**XP_020955153.1 (acyl-coenzyme A thioesterase 1-like) in Sus scrofa**

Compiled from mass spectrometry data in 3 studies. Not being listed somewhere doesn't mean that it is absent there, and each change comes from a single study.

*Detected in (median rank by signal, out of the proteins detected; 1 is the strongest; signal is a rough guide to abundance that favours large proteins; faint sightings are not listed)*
  skeletal muscle (thigh); rank 210 of 1700 (1 study)
  heart; rank 180 of 1300 (2 studies, 120 to 250)
  skeletal muscle (upper arm); rank 220 of 1600 (1 study)
  skeletal muscle; rank 230 of 1800 (2 studies, 150 to 320)
  triceps brachii muscle; rank 290 of 950 (1 study)
  biceps femoris muscle; rank 290 of 910 (1 study)
  muscle satellite cells; rank 1000 of 2700 (1 study)

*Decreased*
  DMD exon 52 deletion vs wild type, younger than 1 week [skeletal muscle of domestic pigs]: 2.2x (n=4)